## Microtubule associated protein 1B (MAP1B) in Equus caballus

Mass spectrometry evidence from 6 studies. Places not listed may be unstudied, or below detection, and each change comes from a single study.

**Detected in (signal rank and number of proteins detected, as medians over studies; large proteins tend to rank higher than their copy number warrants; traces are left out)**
myofibroblasts  rank 71 of 3200 (1 study)
dental pulp  rank 120 of 880 (1 study)
right ventricle  rank 920 of 4600 (1 study)
left ventricle  rank 980 of 4500 (1 study)
superficial digital flexor tendon  rank 1300 of 4600 (1 study)
left atrium  rank 1200 of 3500 (2 studies, 950 to 1400)
right atrium  rank 1300 of 3900 (2 studies, 670 to 1900)
common digital extensor tendon  rank 1400 of 3800 (1 study)
deep digital flexor tendon  rank 1600 of 3900 (1 study)